**Oryza sativa 4CLL5 – 4-coumarate--CoA ligase-like 5**

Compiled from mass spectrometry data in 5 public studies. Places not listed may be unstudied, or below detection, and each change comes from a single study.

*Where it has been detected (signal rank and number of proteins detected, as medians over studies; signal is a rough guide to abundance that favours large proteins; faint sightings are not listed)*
leaf (Oryza sativa with Magnaporthe oryzae); no. 1200 of 2300 (1 study)
leaf; no. 2500 of 7000 (4 studies, 1500 to 5200)
seedling; no. 2800 of 4200 (1 study)